Gm4756, Predicted gene 4756, Mus musculus

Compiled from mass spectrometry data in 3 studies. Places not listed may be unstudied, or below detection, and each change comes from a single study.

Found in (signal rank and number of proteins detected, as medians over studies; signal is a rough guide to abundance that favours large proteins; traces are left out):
* quadriceps muscle  rank 710 of 4000 (1 study)
* kidney  rank 6800 of 11000 (1 study)

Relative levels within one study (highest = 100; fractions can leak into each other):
* liver 100, kidney 23, brain 17

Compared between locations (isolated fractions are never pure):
* Mus musculus nuclear extract; kidney vs liver, ZT4: quantified only in Liver ZT4 (n=3)
* Mus musculus nuclear extract; kidney vs liver, ZT7: quantified only in Liver ZT7 (n=3)
* Mus musculus nuclear extract; kidney vs liver, ZT10: quantified only in Liver ZT10 (n=3)
* Mus musculus; liver vs brain: 5.8x higher (n=2)
* Mus musculus nuclear extract; lung vs liver, ZT10: quantified only in Liver ZT10 (n=3)